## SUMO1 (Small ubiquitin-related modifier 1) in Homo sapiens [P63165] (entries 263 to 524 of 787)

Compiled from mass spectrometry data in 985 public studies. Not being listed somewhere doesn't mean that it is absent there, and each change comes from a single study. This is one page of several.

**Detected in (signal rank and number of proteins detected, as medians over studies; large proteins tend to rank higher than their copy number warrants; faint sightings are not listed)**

- colon goblet cells; rank 1600 of 6800 (1 study)
- HUVEC-CS cells; rank 1500 of 5900 (1 study)
- HGEK-16 gingival keratinocytes (Homo sapiens with Aggregatibacter aphrophilus with Aggregatibacter actinomycetemcomitans); rank 1100 of 3300 (1 study)
- cultured cancer cells; rank 1800 of 8300 (1 study)
- AC16 cells; rank 1600 of 6500 (2 studies, 1300 to 1900)
- HEL92.1.7 cells; rank 1500 of 5800 (1 study)
- BxPC-3 cells; rank 970 of 2400 (1 study)
- tumor pericytes; rank 1500 of 5600 (1 study)
- PL-21 cells; rank 1500 of 5700 (1 study)
- EA.hy926 cells; rank 1800 of 7900 (2 studies, 1200 to 2400)
- KGN cells; rank 1300 of 4100 (3 studies, 1200 to 1700)
- glioblastoma cells; rank 1600 of 6400 (5 studies, 840 to 6700)
- intermediate monocytes; rank 1300 of 4100 (1 study)
- AML cells; rank 1600 of 6000 (3 studies, 1200 to 1600)
- SK-HEP-1 cells; rank 1200 of 3600 (1 study)
- jejunal enteroids; rank 1700 of 6700 (1 study)
- COR-L24 cells; rank 1900 of 8500 (1 study)
- differentiated neurons; rank 1200 of 3200 (1 study)
- Huh7 cells (Homo sapiens with MERS coronavirus); rank 1700 of 6900 (1 study)
- NCI-H1975 cells; rank 1100 of 3000 (1 study)
- OCI-AML5 cells; rank 1600 of 5900 (1 study)
- chronic lymphocytic leukemia cells; rank 1200 of 3600 (2 studies, 800 to 1700)
- Hs 766T cells; rank 1100 of 2700 (1 study)
- skin; rank 1500 of 5000 (4 studies, 920 to 2200)
- KG-1a cells; rank 1600 of 6000 (1 study)
- LX-2 cells; rank 1800 of 7300 (2 studies, 480 to 3100)
- SK-N-SH cells (Homo sapiens with Severe acute respiratory syndrome coronavirus 2); rank 1400 of 4600 (1 study)
- OV81.2 cells; rank 1800 of 7200 (1 study)
- A375 cells; rank 1600 of 5800 (11 studies, middle half 1500 to 2000)
- SK-N-SH cells (Homo sapiens with Japanese encephalitis virus); rank 1200 of 3200 (1 study)
- T-REx-293 cells; rank 1800 of 7100 (2 studies, 1500 to 2100)
- SK-N-SH cells (Homo sapiens with West Nile virus); rank 1200 of 3200 (1 study)
- U937 cells; rank 1600 of 5400 (6 studies, 330 to 4100)
- pluripotent stem cell-derived neurons; rank 1400 of 4100 (1 study)
- HT-29 cells; rank 1900 of 7500 (5 studies, 950 to 2800)
- iPSC-derived astrocytes (Homo sapiens with JC polyomavirus); rank 1900 of 7600 (1 study)
- lentoid bodies; rank 2000 of 8700 (1 study)
- ACH-3P cells; rank 1100 of 2600 (1 study)
- HPAC cells; rank 1400 of 4300 (2 studies, 900 to 1900)
- cancer cell lines; rank 1800 of 6900 (2 studies, 1100 to 2500)
- MCF7 cells; rank 1600 of 5600 (22 studies, middle half 850 to 2700)
- placental villi (Homo sapiens with Zika virus); rank 1200 of 3200 (1 study)
- iPSC-derived macrophages; rank 1600 of 5300 (3 studies, 1500 to 2000)
- CD34+ hematopoietic stem/progenitor cells; rank 1800 of 7000 (1 study)
- iPSC-derived midbrain dopaminergic neurons; rank 1800 of 6800 (2 studies, 490 to 3100)
- cholangiocytes; rank 1900 of 7500 (1 study)
- HSC-6 cells; rank 1300 of 3200 (1 study)
- intestinal organoid monolayers (Homo sapiens with microbial community); rank 1800 of 6300 (1 study)
- KYSE-270 cells; rank 2000 of 8300 (1 study)
- RPMI-8226 cells; rank 1800 of 6200 (2 studies, 1700 to 1800)
- SiHa cells (Homo sapiens with Human papillomavirus type 16); rank 1400 of 3900 (1 study)
- bone marrow plasma cells; rank 1600 of 4900 (2 studies, 830 to 2300)
- Calu-3 cells (Homo sapiens with Severe acute respiratory syndrome coronavirus 2); rank 1900 of 7400 (4 studies, 740 to 4200)
- intestine; rank 1000 of 2200 (1 study)
- UT-7 cells; rank 1700 of 5900 (1 study)
- ARPE-19 cells; rank 1800 of 6600 (2 studies, 1100 to 2600)
- NCI-H838 cells; rank 1300 of 3100 (1 study)
- dermal fibroblasts; rank 1700 of 5300 (8 studies, middle half 1200 to 1900)
- HPNE cells; rank 1600 of 4900 (1 study)
- iPSC-derived astrocytes; rank 1900 of 6900 (3 studies, 1400 to 2800)
- pancreatic tumor epithelium; rank 1300 of 3200 (1 study)
- LM3 cells; rank 1700 of 5300 (1 study)
- HSMM-C3 cells; rank 1500 of 4100 (1 study)
- JHOC-5 cells; rank 1900 of 6900 (2 studies, 1100 to 2600)
- CD8+ T cells; rank 1000 of 2100 (3 studies, 430 to 1700)
- KARPAS-45 cells; rank 1300 of 3400 (1 study)
- SF188 cells; rank 1200 of 2800 (1 study)
- naive T cells; rank 1700 of 5400 (1 study)
- THP-1 cells (Homo sapiens with Mycobacterium marinum); rank 1300 of 3100 (1 study)
- BJ-5ta cells; rank 1900 of 6400 (1 study)
- EGI-1 cells; rank 1800 of 5800 (1 study)
- fibroblasts (Homo sapiens with Human betaherpesvirus 5); rank 1900 of 6900 (1 study)
- T47D cells; rank 1500 of 4300 (6 studies, 970 to 3900)
- AC16 cells (Homo sapiens with Severe acute respiratory syndrome coronavirus 2); rank 1500 of 4400 (1 study)
- SUIT-2 cells; rank 1200 of 2500 (1 study)
- memory T cells; rank 1700 of 5500 (1 study)
- MCF7-TR cells; rank 840 of 1300 (1 study)
- MDA-MB-231 cells; rank 1700 of 4900 (25 studies, middle half 1200 to 2500)
- OMM2.3 cells; rank 1400 of 3300 (1 study)
- pancreatic duct-like organoids; rank 1700 of 5200 (2 studies, 1100 to 2300)
- diffuse intrinsic pontine glioma cells; rank 1400 of 3300 (1 study)
- T2 cells; rank 1600 of 4700 (1 study)
- liver microtissues; rank 870 of 1300 (1 study)
- AsPC-1 cells; rank 1500 of 4000 (3 studies, 780 to 1800)
- DLD-1 cells; rank 1600 of 4200 (8 studies, middle half 1100 to 1600)
- H292 cells; rank 990 of 1700 (1 study)
- brain microvascular endothelial cells; rank 1700 of 5100 (4 studies, 1600 to 2000)
- HFF-1 cells; rank 1700 of 4700 (4 studies, 1600 to 2200)
- A549 cells (Homo sapiens with Influenza B virus); rank 1800 of 5300 (1 study)
- cancer-associated fibroblasts; rank 2000 of 6700 (2 studies, 1000 to 3000)
- kidney tubular epithelial cells; rank 2400 of 9200 (1 study)
- A1847 cells; rank 1600 of 4400 (1 study)
- RPTEC/TERT1 cells; rank 1400 of 3300 (2 studies, 1100 to 1700)
- dermal lymphatic endothelial cells; rank 1700 of 4600 (1 study)
- A-498 cells; rank 1800 of 5300 (2 studies, 1200 to 2400)
- Burkitt lymphoma tumor; rank 1700 of 4900 (1 study)
- glioma stem cells; rank 2300 of 8500 (2 studies, 1100 to 3500)
- thyroid gland; rank 1600 of 4100 (2 studies, 1100 to 2100)
- C3A cells; rank 1500 of 3400 (1 study)
- regulatory T cells; rank 1400 of 3100 (1 study)
- bronchial epithelial cells; rank 1500 of 3600 (2 studies, 1300 to 1800)
- dental pulp stem cells; rank 1700 of 4400 (1 study)
- iPSC-derived dopaminergic neurons; rank 2300 of 8800 (1 study)
- QH cells; rank 1500 of 3500 (1 study)
- pancreatic cancer cell lines; rank 1500 of 3500 (1 study)
- hTERT RPE-1 cells; rank 2200 of 7800 (2 studies, 1200 to 3300)
- NCI-H1650 cells; rank 1500 of 3300 (1 study)
- THP-1 macrophages; rank 1800 of 4900 (7 studies, 770 to 3200)
- blood neutrophils; rank 1600 of 4000 (6 studies, 780 to 1900)
- TIG-3 cells; rank 2100 of 6700 (1 study)
- OCI cells; rank 1400 of 2900 (1 study)
- placental villi; rank 1500 of 3200 (1 study)
- A431 cells; rank 2000 of 6200 (2 studies, 1100 to 2900)
- endothelial cells; rank 1700 of 4300 (1 study)
- NB1 cells; rank 2400 of 8300 (2 studies, 840 to 3900)
- enteroids; rank 2100 of 6300 (1 study)
- A431/CCKBR cells; rank 1500 of 3500 (1 study)
- Hep3B2.1-7 cells; rank 2100 of 6600 (1 study)
- patient-derived glioblastoma cells; rank 1700 of 4100 (1 study)
- A549 cells (Homo sapiens with Human adenovirus C serotype 5); rank 2000 of 5600 (1 study)
- ventricular zone; rank 1300 of 2600 (1 study)
- UMRC-2 cells; rank 1300 of 2400 (1 study)
- NIH:OVCAR-3 cells; rank 1900 of 4900 (1 study)
- bone marrow leukemic blasts; rank 1200 of 2200 (1 study)
- Caco-2 cells (Homo sapiens with Severe acute respiratory syndrome coronavirus 2); rank 1900 of 5200 (3 studies, 1200 to 3400)
- BPH1 cells; rank 1100 of 1600 (1 study)
- MOLT-4 cells; rank 2000 of 5600 (2 studies, 1900 to 2100)
- dermal microvascular endothelial cells; rank 2200 of 6700 (2 studies, 630 to 3700)
- skin organoid epidermis; rank 2200 of 7100 (1 study)
- bronchial epithelial cells (Homo sapiens with Severe acute respiratory syndrome-related coronavirus); rank 2000 of 5400 (1 study)
- A549 cells (Homo sapiens with Severe acute respiratory syndrome coronavirus 2); rank 2100 of 6000 (2 studies, 2000 to 2100)
- SCC-25 cells; rank 1500 of 3300 (1 study)
- AML blasts; rank 1900 of 5000 (1 study)
- WPMY-1 cells; rank 1500 of 3100 (1 study)
- OV231 cells; rank 2300 of 7200 (1 study)
- bronchial epithelial cells (Homo sapiens with Severe acute respiratory syndrome coronavirus 2); rank 2000 of 5400 (1 study)
- liver sinusoidal endothelial cells; rank 2200 of 6800 (1 study)
- iPSC-derived neurons; rank 2200 of 6800 (4 studies, 1100 to 4400)
- OCI-Ly1 cells; rank 2400 of 7900 (1 study)
- CaOV3 cells; rank 1900 of 5000 (1 study)
- WM239A cells; rank 2300 of 7200 (1 study)
- RPE1 cells; rank 1500 of 3000 (3 studies, 1400 to 1800)
- cortical plate; rank 1400 of 2600 (1 study)
- bone marrow mesenchymal stromal cells; rank 1900 of 4800 (2 studies)
- OE33 cells; rank 1800 of 4600 (2 studies, 1300 to 2400)
- KM12 cells; rank 2000 of 5500 (2 studies, 1500 to 2500)
- giant cell tumor of bone cells; rank 2300 of 7000 (1 study)
- cultured adipocytes; rank 2100 of 6000 (1 study)
- peripheral blood leukocytes; rank 1800 of 4100 (1 study)
- coronary artery smooth muscle cells; rank 1700 of 3800 (1 study)
- ReN-derived astrocytes; rank 1300 of 2300 (1 study)
- mesenchymal stem cells; rank 2300 of 6800 (3 studies, 1700 to 4200)
- stem cell-derived cerebral organoids; rank 2100 of 5600 (1 study)
- IGROV1 cells; rank 2000 of 5200 (1 study)
- SK-BR-3 cells; rank 2100 of 5700 (2 studies, 450 to 3800)
- MUTZ-3 cells; rank 1800 of 4200 (1 study)
- ES-2 cells; rank 2000 of 4800 (1 study)
- MDA-MB-468 cells; rank 2100 of 5600 (3 studies, 880 to 3200)
- midbrain organoids; rank 2200 of 6300 (1 study)
- KURAMOCHI cells; rank 2000 of 5100 (1 study)
- HFF-1 cells (Homo sapiens with Human betaherpesvirus 5); rank 2000 of 5100 (1 study)
- SeAx cells; rank 1700 of 3500 (1 study)
- naive pluripotent stem cells; rank 1900 of 4300 (1 study)
- osteosarcoma cells; rank 2400 of 7100 (1 study)
- conventional CD4+ T cells; rank 1600 of 3000 (1 study)
- testis; rank 2200 of 5700 (1 study)
- tonsil; rank 2000 of 5000 (1 study)
- kidney organoids; rank 1700 of 3500 (1 study)
- anterior lens capsule; rank 2100 of 5500 (1 study)
- CD3+ T cells; rank 1600 of 3100 (1 study)
- honeycomb cyst airway; rank 1700 of 3500 (1 study)
- cardiac fibroblasts; rank 1800 of 3900 (1 study)
- CD34+ bone marrow cells; rank 1900 of 4100 (1 study)
- H4 cells; rank 2100 of 5100 (1 study)
- MRC-5 cells; rank 1700 of 3500 (1 study)
- iPS cells; rank 1800 of 3800 (4 studies, 640 to 1900)
- synovial fibroblasts; rank 1900 of 4100 (2 studies, 1300 to 2400)
- iPSC-derived cortical neurons; rank 2200 of 5500 (2 studies, 1300 to 3000)
- 786-O cells; rank 1400 of 2200 (1 study)
- hepatocyte spheroids; rank 1700 of 3200 (1 study)
- SNU-C5 cells (Homo sapiens with Escherichia coli); rank 2800 of 9100 (1 study)
- neutrophils; rank 1600 of 3100 (4 studies, 600 to 1900)
- WM-266-4 cells; rank 1500 of 2500 (1 study)
- embryoid bodies; rank 2500 of 7200 (1 study)
- intracellular in epithelial cells (Pseudomonas aeruginosa with Homo sapiens); rank 1900 of 4200 (1 study)
- neural stem cells; rank 2700 of 8400 (2 studies, 1100 to 4300)
- ABC-1 cells; rank 1700 of 3300 (1 study)
- PSN1 cells; rank 2800 of 8900 (1 study)
- monocytes; rank 1600 of 3000 (3 studies, 1200 to 1800)
- GAMG cells; rank 2500 of 7000 (2 studies, 1700 to 3300)
- 2102Ep cells; rank 1700 of 3200 (1 study)
- placenta barrier model; rank 2500 of 7000 (1 study)
- luminal progenitor cells; rank 2300 of 5800 (1 study)
- H4 neuroglioma cells; rank 1800 of 3500 (1 study)
- KM12L4a cells; rank 2300 of 5600 (1 study)
- pancreatic islets; rank 2100 of 4700 (3 studies, 980 to 2700)
- PC-3 and PC-3M cells; rank 1600 of 2600 (1 study)
- esophagus; rank 2300 of 5800 (3 studies, 730 to 3900)
- patient-derived tumoroids; rank 2500 of 6600 (1 study)
- lung tumor; rank 2200 of 5100 (4 studies, 1400 to 2300)
- Ewing sarcoma xenograft tumors (Homo sapiens with Mus musculus); rank 2300 of 5600 (1 study)
- interventricular septum; rank 2300 of 5400 (1 study)
- SNU-423 cells; rank 2500 of 6600 (1 study)
- cortical neurons; rank 1400 of 2200 (1 study)
- bone marrow mesenchymal stem cells; rank 2300 of 5500 (2 studies, 1800 to 2800)
- pancreatic cancer cells; rank 2500 of 6300 (3 studies, 1700 to 3500)
- ascending colon; rank 1500 of 2300 (1 study)
- GSC456 glioblastoma stem cells; rank 2600 of 7000 (1 study)
- UM-UC-3 cells; rank 2200 of 5200 (1 study)
- lung; rank 1900 of 3700 (4 studies, 840 to 3600)
- LS174T cells; rank 2400 of 6000 (1 study)
- GP2d cells; rank 2500 of 6200 (1 study)
- SaOS-2 cells; rank 2600 of 7000 (1 study)
- valve interstitial cells; rank 2700 of 7600 (1 study)
- peripheral blood leukemia cells; rank 2400 of 5600 (3 studies, 2200 to 2400)
- epithelial cells; rank 1700 of 2900 (1 study)
- NALM-6 cells; rank 2900 of 8100 (1 study)
- glioblastoma stem cells; rank 1700 of 2900 (2 studies, 1500 to 1900)
- colorectal tumor; rank 2500 of 6100 (3 studies, 1200 to 3000)
- granulosa cells; rank 1900 of 3400 (1 study)
- fibroblasts (Homo sapiens with human cytomegalovirus); rank 2600 of 6600 (1 study)
- cervical squamous cell carcinoma cells; rank 2600 of 6300 (1 study)
- SNU-C5 cells; rank 2900 of 8000 (1 study)
- colon mucosa; rank 2200 of 4600 (2 studies, 2100 to 2200)
- JSQ-3 cells; rank 1800 of 3300 (1 study)
- CD4+CCR6+ T cells; rank 2300 of 5000 (1 study)
- OVSAHO cells; rank 2300 of 5000 (1 study)
- HaCaT cells (Homo sapiens with Human alphaherpesvirus 1); rank 2500 of 5800 (1 study)
- jejunal enterocytes; rank 2600 of 6200 (1 study)
- ME-1 cells; rank 2500 of 5800 (1 study)
- iPSC-derived retinal pigment epithelium; rank 2900 of 7600 (1 study)
- monocyte-derived mature dendritic cells; rank 2100 of 3900 (1 study)
- hematopoietic stem cells; rank 2000 of 3500 (1 study)
- MEL202 R625G-DEG cells; rank 3000 of 7900 (1 study)
- THP-1 cells (Homo sapiens with Semliki Forest virus); rank 2400 of 4900 (1 study)
- foreskin fibroblasts; rank 2400 of 4900 (2 studies, 1200 to 3500)
- HFF-1 cells (Homo sapiens with Monkeypox virus); rank 1900 of 3000 (1 study)
- jejunal mucosa; rank 2700 of 6400 (1 study)
- HEK293A cells; rank 2300 of 4400 (1 study)
- N/TERT keratinocytes; rank 2300 of 4700 (1 study)
- internal thoracic artery endothelial cells; rank 1900 of 3000 (1 study)
- HFFF-TERT fibroblasts (Homo sapiens with human cytomegalovirus); rank 2900 of 7300 (1 study)
- breast; rank 2600 of 5900 (3 studies, 1700 to 3400)
- cerebral cortex; rank 2400 of 4700 (2 studies, 2200 to 2500)
- low-density neutrophils; rank 2000 of 3200 (1 study)
- frontal cortex; rank 2600 of 5500 (2 studies, 1400 to 3700)
- teratoma; rank 2000 of 3400 (1 study)
- urothelial tumoroids; rank 2200 of 3800 (1 study)
- hepatocytes; rank 2400 of 4800 (4 studies, 1900 to 2600)
- K029A cells; rank 2900 of 6300 (1 study)
- PEO1 cells; rank 2900 of 6300 (1 study)
- skin-derived mast cells; rank 2300 of 4100 (1 study)
- peripheral blood AML blasts; rank 2700 of 5500 (1 study)
- SQ20B cells; rank 2100 of 3200 (1 study)
- liver; rank 2600 of 5000 (12 studies, middle half 2100 to 2900)
- HBEC3-KT cells; rank 2500 of 4600 (1 study)
- SK-MEL-239 cells; rank 2500 of 4700 (1 study)
- primary hepatocytes; rank 2700 of 5400 (2 studies, 2300 to 3000)
- imBMEP-A cells; rank 2200 of 3500 (1 study)
- mature monocyte-derived dendritic cells; rank 2300 of 3800 (1 study)
- aortic smooth muscle cells; rank 2700 of 5300 (1 study)
- mature monocyte-derived dendritic cells (Homo sapiens with human herpesvirus 1); rank 2300 of 3800 (1 study)